== SAUSA300_0638 – phosphoenolpyruvate--glycerone phosphotransferase, Staphylococcus aureus ==

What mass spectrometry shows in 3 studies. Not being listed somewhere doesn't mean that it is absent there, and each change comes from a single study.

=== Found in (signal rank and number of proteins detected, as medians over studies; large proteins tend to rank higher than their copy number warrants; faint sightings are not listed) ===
- cultured cells; no. 690 of 1900 (3 studies, 440 to 1400)

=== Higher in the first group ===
- cells of Staphylococcus aureus USA300 LAC grown in TSB | 6 h vs 3 h of growth | 5× (n=4)
- cells of Staphylococcus aureus USA300 LAC grown in TSB | 16 h vs 3 h of growth | 8.4× (n=4)
- secreted proteins from Staphylococcus aureus USA300 LAC cultures grown in TSB | 6 h vs 3 h of growth | 2.1× (n=4)
- secreted proteins from Staphylococcus aureus USA300 LAC cultures grown in TSB | 16 h vs 3 h of growth | 10× (n=4)

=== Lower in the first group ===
- Staphylococcus aureus USA300 Lac (JE2) cells | 6 µM L15 (5 h) vs DMSO | 3.3× (n=4)
- Staphylococcus aureus JE2 (MRSA) cultures grown on agar | growth in milk vs growth on BHI | 3.5× (n=5)
- Staphylococcus aureus JE2 (MRSA) cultures grown on agar | growth in milk vs growth on bovine serum | 2× (n=5)